Cereblon proximity interactome in cultured human epithelial cells by BioID2 labelling

Cereblon (CRBN) is the substrate receptor of a cullin-4 RING E3 ubiquitin ligase (CRL4-CRBN). It is the direct target of the immunomodulatory imide drugs thalidomide, lenalidomide and pomalidomide, which are used against multiple myeloma. Here cereblon was fused to the biotin ligase BioID2, which biotinylates proteins close to the fusion protein, including transient or weak partners. Biotinylated proteins were then captured on streptavidin and compared with control streptavidin pull-downs.

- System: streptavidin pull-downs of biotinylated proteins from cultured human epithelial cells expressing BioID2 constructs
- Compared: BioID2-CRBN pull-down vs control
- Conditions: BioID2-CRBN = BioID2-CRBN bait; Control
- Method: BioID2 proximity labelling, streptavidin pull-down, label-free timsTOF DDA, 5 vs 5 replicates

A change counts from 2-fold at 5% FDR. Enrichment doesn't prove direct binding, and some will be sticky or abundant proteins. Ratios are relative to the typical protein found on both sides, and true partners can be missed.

Of 526 proteins compared, 78 were enriched.

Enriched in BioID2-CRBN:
TXNL1 (Thioredoxin-like protein 1): 220×; CUL4B (Cullin-4B): 76×; NUP98 (Nuclear pore complex protein Nup98-Nup96): 32×; COPS3 (COP9 signalosome complex subunit 3): 24×; NSFL1C (NSFL1 cofactor p47): 17×; PPP2R5C (Serine/threonine-protein phosphatase 2A 56 kDa regulatory subunit gamma isoform): 12×; RANBP1 (Ran-specific GTPase-activating protein): 11×; HNRNPF (Heterogeneous nuclear ribonucleoprotein F): 11×; BTF3L4 (Transcription factor BTF3 homolog 4): 9.5×; RPS27A/UBC (Ubiquitin-ribosomal protein eS31 fusion protein): 6.9×; VCP (Transitional endoplasmic reticulum ATPase): 6.5×; NACA (Nascent polypeptide-associated complex subunit alpha): 6.4×; PSMD4 (26S proteasome non-ATPase regulatory subunit 4): 5.9×; PIH1D1 (PIH1 domain-containing protein 1): 5.8×; SRP54 (Signal recognition particle subunit SRP54): 5.6×; BTF3 (Transcription factor BTF3): 5.5×; CUEDC2 (CUE domain-containing protein 2): 5.4×; CKAP2 (Cytoskeleton-associated protein 2): 5.3×; USP5 (Ubiquitin carboxyl-terminal hydrolase 5): 4.7×; RPL17 (Large ribosomal subunit protein uL22): 4.7×; NMT1 (Glycylpeptide N-tetradecanoyltransferase 1): 4.4×; EIF4G3 (Eukaryotic translation initiation factor 4 gamma 3): 4.4×; HNRNPH1 (Heterogeneous nuclear ribonucleoprotein H): 4×; CCNB1 (G2/mitotic-specific cyclin-B1): 4×; ZNF207 (BUB3-interacting and GLEBS motif-containing protein ZNF207): 4×; CCT8 (T-complex protein 1 subunit theta): 3.9×; UBE2M (NEDD8-conjugating enzyme Ubc12): 3.9×; ACACA (Acetyl-CoA carboxylase 1): 3.9×.
EML4 (Echinoderm microtubule-associated protein-like 4): 3.9×; MCCC1 (Methylcrotonoyl-CoA carboxylase subunit alpha, mitochondrial): 3.8×; DNAJA1 (DnaJ homolog subfamily A member 1): 3.8×; BZW2 (eIF5-mimic protein 1): 3.7×; RBM14 (RNA-binding protein 14): 3.6×; ABCF2 (ATP-binding cassette sub-family F member 2): 3.6×; TWF1 (Twinfilin-1): 3.5×; ANK3 (Ankyrin-3): 3.5×; SNRPC (U1 small nuclear ribonucleoprotein C): 3.4×; UBFD1 (Ubiquitin domain-containing protein UBFD1): 3.4×; ACACB (Acetyl-CoA carboxylase 2): 3.4×; VCPIP1 (Deubiquitinating protein VCPIP1): 3.4×; LYZ (Lysozyme C): 3.4×; PRDX4 (Peroxiredoxin-4): 3.3×; DIS3 (Exosome complex exonuclease RRP44): 3.2×; RAN (GTP-binding nuclear protein Ran): 3.2×; USP15 (Ubiquitin carboxyl-terminal hydrolase 15): 3.2×; ST13/ST13P4/ST13P5 (Hsc70-interacting protein): 3.2×; CHMP2B (Charged multivesicular body protein 2b): 3.1×; IFT74 (Intraflagellar transport protein 74 homolog): 3×; EDF1 (Endothelial differentiation-related factor 1): 2.9×; HLCS (Biotin--protein ligase): 2.9×; PDIA6 (Protein disulfide-isomerase A6): 2.8×; RPL18A (Large ribosomal subunit protein eL20): 2.8×; HDLBP (Vigilin): 2.7×; EIF5A/EIF5AL1 (Eukaryotic translation initiation factor 5A-1): 2.7×; DCUN1D4 (DCN1-like protein 4): 2.7×; PLAA (Phospholipase A-2-activating protein): 2.7×.
EIF4G2 (Eukaryotic translation initiation factor 4 gamma 2): 2.6×; USP14 (Ubiquitin carboxyl-terminal hydrolase 14): 2.5×; INTS12 (Integrator complex subunit 12): 2.3×; RPL23 (Large ribosomal subunit protein uL14): 2.3×; RBM39 (RNA-binding protein 39): 2.3×; ENSA (Alpha-endosulfine): 2.3×; DNAJC8 (DnaJ homolog subfamily C member 8): 2.3×; CFL1 (Cofilin-1): 2.2×; RPS6 (Small ribosomal subunit protein eS6): 2.2×; ABCE1 (ATP-binding cassette sub-family E member 1): 2.2×; DVL3 (Segment polarity protein dishevelled homolog DVL-3): 2.2×; TXN (Thioredoxin): 2.1×; GPN1 (GPN-loop GTPase 1): 2.1×; RPL11 (Large ribosomal subunit protein uL5): 2×.

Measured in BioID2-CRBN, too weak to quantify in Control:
CRBN (Protein cereblon): 5/5 replicates; COPS7A (COP9 signalosome complex subunit 7a): 5/5 replicates; COPS7B (COP9 signalosome complex subunit 7b): 5/5 replicates; DCUN1D1 (DCN1-like protein 1): 5/5 replicates; DCUN1D5 (DCN1-like protein 5): 5/5 replicates; PSMD9 (26S proteasome non-ATPase regulatory subunit 9): 5/5 replicates; CUL4A (Cullin-4A): 5/5 replicates; COPS5 (COP9 signalosome complex subunit 5): 4/5 replicates.

Among the proteins enriched alongside cereblon are components and regulators of its ligase: cullin-4A and cullin-4B, several COP9 signalosome subunits that remove NEDD8 from cullins, and the neddylation factors DCN1-like proteins and UBE2M. Proteasome subunits, VCP with its cofactor p47 and the deubiquitinase USP5 point to ubiquitin–proteasome processing near the bait. Proximity labelling marks neighbours within a few nanometres, so not every enriched protein binds cereblon directly.